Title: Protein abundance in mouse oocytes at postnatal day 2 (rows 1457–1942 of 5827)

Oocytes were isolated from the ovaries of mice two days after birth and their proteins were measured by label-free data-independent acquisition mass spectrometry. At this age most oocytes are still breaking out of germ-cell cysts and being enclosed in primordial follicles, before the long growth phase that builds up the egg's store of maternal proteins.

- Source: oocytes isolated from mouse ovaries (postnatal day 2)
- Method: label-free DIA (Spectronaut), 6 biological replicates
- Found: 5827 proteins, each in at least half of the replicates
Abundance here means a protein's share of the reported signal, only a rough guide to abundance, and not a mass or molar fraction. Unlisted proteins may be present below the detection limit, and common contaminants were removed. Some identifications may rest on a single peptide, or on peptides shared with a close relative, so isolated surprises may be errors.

Rank,Gene name,Abundance (ppm),Found in
1457,Bpgm,120,6/6
1458,Mrpl9,120,6/6
1459,Dpf2,120,6/6
1460,Ndufa7,120,6/6
1461,Macf1,120,6/6
1462,Tomm22,120,6/6
1463,Aldh16a1,120,6/6
1464,Vapb,120,6/6
1465,Bin2,120,6/6
1466,Ptbp1,120,6/6
1467,Mcoln1,120,6/6
1468,Txlng,120,6/6
1469,Srp72,120,6/6
1470,Lrpap1,120,6/6
1471,Phf20,120,5/6
1472,Pecr,120,6/6
1473,Rufy1,120,6/6
1474,Actr1a,120,6/6
1475,Galnt2,120,6/6
1476,Kdm2b,120,6/6
1477,Arfgap2,120,6/6
1478,Lcmt1,120,6/6
1479,Timm10,120,6/6
1480,Rfc1,120,6/6
1481,Ado,120,6/6
1482,Cbr4,120,6/6
1483,Mfap3/Mfap3l,120,5/6
1484,Mrps34,120,6/6
1485,Rabac1,120,6/6
1486,Cul5,120,6/6
1487,Cyfip1,120,6/6
1488,Trappc6b,120,6/6
1489,Hdhd5,120,6/6
1490,Tom1,120,6/6
1491,Hsd17b12,120,6/6
1492,Chmp1b2,120,6/6
1493,Acy1,120,6/6
1494,Osbp2,120,6/6
1495,Nup98,120,6/6
1496,Mad2l1,120,6/6
1497,Naa30,120,6/6
1498,Eif3j2,120,6/6
1499,Mta1,120,6/6
1500,Dnajc11,120,6/6
1501,Gadd45gip1,110,6/6
1502,Napg,110,6/6
1503,Vamp7,110,6/6
1504,Tmco1,110,6/6
1505,Ehd1,110,6/6
1506,Nelfb,110,6/6
1507,Ranbp3,110,6/6
1508,Abraxas2,110,6/6
1509,Anxa6,110,6/6
1510,Ift27,110,6/6
1511,Prrc2c,110,6/6
1512,Gigyf1,110,6/6
1513,Clint1,110,6/6
1514,Sec61g,110,6/6
1515,Ntmt1,110,6/6
1516,Gab3,110,6/6
1517,Slc27a1,110,6/6
1518,Supt5h,110,6/6
1519,Lsm2,110,6/6
1520,Pdk1,110,6/6
1521,Trappc3,110,6/6
1522,Rab9a,110,6/6
1523,Dnajc2,110,6/6
1524,Ca4,110,6/6
1525,Higd1a,110,6/6
1526,Ubr5,110,6/6
1527,Tbrg4,110,6/6
1528,Nmral1,110,6/6
1529,Cndp2,110,6/6
1530,Ncln,110,6/6
1531,Selenoi,110,6/6
1532,Tubg1,110,6/6
1533,Ckap5,110,6/6
1534,Tmem168,110,6/6
1535,Atp6v1g1,110,6/6
1536,Arpc5l,110,6/6
1537,Grpel1,110,6/6
1538,1110065P20Rik,110,6/6
1539,Arpc1a,110,6/6
1540,Lin28a,110,6/6
1541,Cox14,110,6/6
1542,Cryz,110,6/6
1543,Sf1,110,6/6
1544,Lman1,110,6/6
1545,Tbcb,110,6/6
1546,Tecr,110,6/6
1547,Metap1,110,6/6
1548,Znf750,110,3/6
1549,Hnrnpul1,110,6/6
1550,Tomm40,110,6/6
1551,Ndufs4,110,6/6
1552,Stam2,110,6/6
1553,Figla,110,6/6
1554,Aaas,110,6/6
1555,Larp7,110,6/6
1556,Crkl,110,6/6
1557,Arfgap3,110,6/6
1558,Pdap1,110,6/6
1559,Tmem245,110,6/6
1560,Plaat5,110,6/6
1561,Usp8,110,6/6
1562,Rasa1,110,6/6
1563,Psma5,110,6/6
1564,Chuk,110,6/6
1565,Cog4,110,6/6
1566,Elavl2,110,6/6
1567,Rnh1,110,6/6
1568,Pgrmc1,110,6/6
1569,Lactb,110,6/6
1570,Nlgn2,110,6/6
1571,Nup214,110,6/6
1572,Chm,110,6/6
1573,Hspa14,110,6/6
1574,Prpf38a,110,6/6
1575,Mrpl12,110,6/6
1576,Ppm1g,110,6/6
1577,Mapre1,110,6/6
1578,Zpr1,110,6/6
1579,Paip1,110,6/6
1580,Ikbkb,110,6/6
1581,Ccs,110,6/6
1582,Cdk5rap3,110,6/6
1583,Ndufa8,110,6/6
1584,Fech,110,6/6
1585,Mdn1,110,6/6
1586,Atp6v1d,110,6/6
1587,Arhgap1,110,6/6
1588,Trappc8,110,6/6
1589,Gna11,110,6/6
1590,Cd9,110,6/6
1591,Dctn3,110,6/6
1592,Acot7,110,6/6
1593,Skic8,110,6/6
1594,Flii,110,6/6
1595,Eif3b,110,6/6
1596,Pigk,110,6/6
1597,Gpaa1,110,6/6
1598,Cnot11,110,6/6
1599,Smn1,110,6/6
1600,Mcm7,110,6/6
1601,Pip4k2a,110,6/6
1602,Bcas2,110,6/6
1603,Sumo2,110,6/6
1604,Nop2,110,6/6
1605,Mrps25,110,6/6
1606,Atxn2l,100,6/6
1607,Rrbp1,100,6/6
1608,Syap1,100,6/6
1609,Micu1,100,6/6
1610,Tmem33,100,6/6
1611,Dicer1,100,6/6
1612,Rab5a,100,6/6
1613,Ptpn11,100,6/6
1614,Psmb4,100,6/6
1615,Pacs1,100,6/6
1616,Coasy,100,6/6
1617,Prps1l1,100,6/6
1618,Flna,100,6/6
1619,Msh6,100,6/6
1620,Emc8,100,6/6
1621,Derl1,100,6/6
1622,Txnrd3,100,6/6
1623,Kif14,100,6/6
1624,Crabp2,100,6/6
1625,Ciao1,100,6/6
1626,Gatd3,100,6/6
1627,Actn3,100,4/6
1628,Nagk,100,6/6
1629,Xrn2,100,6/6
1630,Afg2b,100,6/6
1631,Arpc3,100,6/6
1632,Mpst,100,6/6
1633,Oxa1l,100,6/6
1634,Atp6v1f,100,6/6
1635,Helz2,100,6/6
1636,Anxa11,100,6/6
1637,Lhx8,100,6/6
1638,Tktl1,100,6/6
1639,Eif2b4,100,6/6
1640,Prmt3,100,6/6
1641,Myo5b,100,6/6
1642,Snx1,100,6/6
1643,Irgm2,100,6/6
1644,Mmut,100,6/6
1645,Tdrd7,100,6/6
1646,Thnsl1,100,6/6
1647,Exosc8,100,6/6
1648,Golga4,100,6/6
1649,Enah,100,6/6
1650,Map2k6,100,6/6
1651,Pals2,100,6/6
1652,Kif13b,100,6/6
1653,Znf277,100,6/6
1654,Cul1,100,6/6
1655,Mcf2,100,6/6
1656,Mtap,100,6/6
1657,Elmod2,100,6/6
1658,Ppm1a,100,6/6
1659,Gtpbp1,100,6/6
1660,Atg3,100,6/6
1661,Eipr1,100,6/6
1662,Dtymk,100,6/6
1663,Nup54,100,6/6
1664,Csnk2a2,100,6/6
1665,Mrpl37,100,6/6
1666,Ap1g1,100,6/6
1667,Tsfm,100,6/6
1668,Nlrp5,99,6/6
1669,Reps1,99,6/6
1670,Gcat,99,6/6
1671,Patl1,99,6/6
1672,Fam3c,99,6/6
1673,Mtx1,99,6/6
1674,Myo5a,99,6/6
1675,Acsl3,99,6/6
1676,Smc2,99,6/6
1677,Prpf40a,99,6/6
1678,Ilkap,98,6/6
1679,Hscb,98,6/6
1680,Ppp6r3,98,6/6
1681,Spart,98,6/6
1682,Tmed4,98,6/6
1683,Atp5mk,98,6/6
1684,Commd2,98,6/6
1685,Guk1,98,6/6
1686,Tpd52l2,98,6/6
1687,Clpx,97,6/6
1688,Smarca4,97,6/6
1689,Fam91a1,97,6/6
1690,Tyrp1,97,5/6
1691,Naa35,97,6/6
1692,Rbm3,97,6/6
1693,Cdk11b,97,6/6
1694,Atl3,96,6/6
1695,Cox7c,96,6/6
1696,Ppil4,96,6/6
1697,Sec16a,96,6/6
1698,Ndufb8,96,6/6
1699,Hspbp1,96,6/6
1700,Lemd2,96,6/6
1701,Ppp4r2,96,6/6
1702,Acly,96,6/6
1703,Tsg101,95,6/6
1704,Zranb2,95,6/6
1705,Srprb,95,6/6
1706,Trip13,95,6/6
1707,Fip1l1,95,6/6
1708,Chmp1a,95,6/6
1709,Mre11,95,6/6
1710,Tdrd9,95,6/6
1711,Cpsf1,95,6/6
1712,Rbm8a,95,6/6
1713,Tial1,95,6/6
1714,Mia2,95,6/6
1715,Znf428,95,6/6
1716,Znf583,95,6/6
1717,Mms19,95,6/6
1718,Fkbp9,95,6/6
1719,Ptpn23,94,6/6
1720,Pik3r4,94,6/6
1721,Hacd2,94,6/6
1722,Tk2,94,6/6
1723,Babam2,94,6/6
1724,Wdr81,94,6/6
1725,Timm13,94,6/6
1726,Arl6ip1,94,6/6
1727,Map3k4,93,6/6
1728,Commd10,93,6/6
1729,Sap25,93,6/6
1730,Ppp5c,93,6/6
1731,Prps1,93,6/6
1732,Ndufa11,93,6/6
1733,Ap1s1,93,6/6
1734,Psmf1,93,6/6
1735,Vac14,93,6/6
1736,Ube2c,93,6/6
1737,Mrps14,93,6/6
1738,Coil,92,6/6
1739,Gpkow,92,6/6
1740,Chmp7,92,6/6
1741,Senp3,92,6/6
1742,Btaf1,92,6/6
1743,Sohlh1,92,6/6
1744,Rhot2,92,6/6
1745,Cul4a,92,6/6
1746,Wrnip1,92,6/6
1747,Strbp,92,6/6
1748,Mphosph8,92,6/6
1749,Abcc1,92,6/6
1750,Fam98a,91,6/6
1751,Ddx42,91,6/6
1752,Tbce,91,6/6
1753,Ndufb9,91,6/6
1754,Nuf2,91,4/6
1755,Rrm1,91,6/6
1756,Ppip5k1,91,5/6
1757,Dpm1,90,6/6
1758,Uso1,90,6/6
1759,Ap3b1,90,6/6
1760,Hmgn2,90,6/6
1761,H3f4,90,6/6
1762,Nlrp4e,90,6/6
1763,Map1s,90,6/6
1764,Ndrg4,90,6/6
1765,Bag4,90,6/6
1766,Oga,90,6/6
1767,Ube4b,90,6/6
1768,Itgb3,90,5/6
1769,Ckm,90,6/6
1770,Fkbp6,90,6/6
1771,Luc7l3,89,6/6
1772,Prss59,89,6/6
1773,Vps51,89,6/6
1774,Pgrmc2,89,6/6
1775,Pym1,89,6/6
1776,Mgst3,89,6/6
1777,Usp19,89,6/6
1778,Trim71,89,6/6
1779,Tenm4,89,5/6
1780,Dhfr,89,6/6
1781,Tmem147,89,6/6
1782,Srp19,89,6/6
1783,Rangap1,89,6/6
1784,Fkbp8,89,6/6
1785,Slc3a2,88,6/6
1786,Crk,88,6/6
1787,Nckap1,88,6/6
1788,Acad10,88,6/6
1789,Snx27,88,6/6
1790,Epcam,88,6/6
1791,Gemin5,88,6/6
1792,Mrpl45,88,6/6
1793,Psmg3,88,6/6
1794,Raver1,88,6/6
1795,Sltm,88,6/6
1796,Tdrkh,88,6/6
1797,Glmp,88,6/6
1798,Araf,88,6/6
1799,Rae1,88,6/6
1800,Bcl2l13,88,6/6
1801,Ctr9,87,6/6
1802,Atp2b4,87,6/6
1803,Oxr1,87,6/6
1804,Mapk9,87,6/6
1805,Tma7,87,6/6
1806,Gda,87,6/6
1807,Rbm25,87,6/6
1808,Gcdh,87,6/6
1809,Mov10l1,86,6/6
1810,Cdk1,86,6/6
1811,Mrps9,86,6/6
1812,Ppp6r1,86,6/6
1813,Luc7l,86,6/6
1814,Fmr1nb,86,6/6
1815,Rras2,86,6/6
1816,Cog7,86,6/6
1817,Stx18,86,6/6
1818,Nras,86,6/6
1819,Pcca,86,6/6
1820,Sel1l,86,6/6
1821,Asz1,86,6/6
1822,Jak1,86,6/6
1823,Fkbp5,86,6/6
1824,Ctag2l1,86,6/6
1825,Pigs,86,6/6
1826,Wnk2,85,6/6
1827,R3hdm1,85,6/6
1828,Rnps1,85,6/6
1829,Rdh9,85,5/6
1830,Pqbp1,85,6/6
1831,Cpsf6,85,6/6
1832,Map2k1,85,6/6
1833,Cpox,85,6/6
1834,Eif1,85,6/6
1835,Grb2,85,6/6
1836,Sgpl1,85,6/6
1837,Sec61a1,85,6/6
1838,Prkaa1,85,6/6
1839,Znf326,85,6/6
1840,Pip4k2c,85,6/6
1841,Rbbp4,85,6/6
1842,Gltp,85,6/6
1843,Prkar2a,85,6/6
1844,Fam114a2,85,6/6
1845,Polr3a,85,6/6
1846,Mtfr1l,84,6/6
1847,Traf6,84,3/6
1848,Srsf5,84,6/6
1849,Srp54,84,6/6
1850,Rabep1,84,6/6
1851,Dctn1,84,6/6
1852,Ski,84,6/6
1853,Cstf3,84,6/6
1854,Supv3l1,84,6/6
1855,Top3b,84,6/6
1856,Mrpl23,84,6/6
1857,Ube2z,84,6/6
1858,Cstf1,84,6/6
1859,Lbr,84,6/6
1860,Vps18,84,6/6
1861,Ubxn4,83,6/6
1862,Rexo2,83,6/6
1863,Pitpnb,83,6/6
1864,Vps28,83,6/6
1865,Bysl,83,6/6
1866,Mtnd4,83,6/6
1867,Ccdc88c,83,6/6
1868,Sugt1,83,6/6
1869,Cmtr1,83,6/6
1870,Smu1,83,6/6
1871,Dhrs7b,83,6/6
1872,Abcb6,83,6/6
1873,Xpnpep1,83,6/6
1874,Rpp40,83,6/6
1875,Acox1,83,6/6
1876,Ldha,83,6/6
1877,Eci1,83,6/6
1878,Orc2,83,6/6
1879,Zbed3,82,6/6
1880,Hnrnpll,82,6/6
1881,Diaph1,82,6/6
1882,Ankrd26,82,6/6
1883,Mrps21,82,6/6
1884,Qrich1,82,6/6
1885,Trip12,82,6/6
1886,Dtx2,82,6/6
1887,Vma12,82,6/6
1888,Nsdhl,82,6/6
1889,Slc9a8,82,6/6
1890,Rad23b,82,6/6
1891,Isoc1,82,6/6
1892,Prpf3,82,6/6
1893,Ddhd1,82,6/6
1894,Zc3h11a,82,6/6
1895,Cdkn2aip,82,6/6
1896,Pde12,81,6/6
1897,Vps72,81,6/6
1898,Mrpl17,81,6/6
1899,Dpm3,81,6/6
1900,Sytl2,81,6/6
1901,Gpat2,81,6/6
1902,Rab3d,81,6/6
1903,Slc30a9,81,6/6
1904,Polr2a,81,6/6
1905,H1-5,81,6/6
1906,Donson,81,6/6
1907,Cops5,81,6/6
1908,Nemf,81,6/6
1909,Etfdh,81,6/6
1910,Unc45b,81,5/6
1911,Rdh14,81,6/6
1912,Exd1,81,6/6
1913,Ufm1,81,6/6
1914,Mtor,80,6/6
1915,Preb,80,6/6
1916,Cpsf7,80,6/6
1917,Thoc3,80,6/6
1918,Gmfb,80,6/6
1919,Myo6,80,6/6
1920,Cherp,80,6/6
1921,Gtf2e1,80,6/6
1922,Gosr1,80,6/6
1923,Wdr82,80,6/6
1924,Gfm2,80,6/6
1925,Slc25a15,80,6/6
1926,Ehhadh,80,6/6
1927,Chtop,80,6/6
1928,Aak1,79,6/6
1929,Ssu72,79,6/6
1930,Nvl,79,6/6
1931,Zc3h15,79,6/6
1932,Gatad2b,79,6/6
1933,Upf3a,79,6/6
1934,Cdipt,79,6/6
1935,Vti1b,79,6/6
1936,Ccar2,79,6/6
1937,Bola1,79,6/6
1938,Mpc2,79,6/6
1939,Aven,79,6/6
1940,Plin3,78,6/6
1941,Cryl1,78,6/6
1942,Tmtc4,78,6/6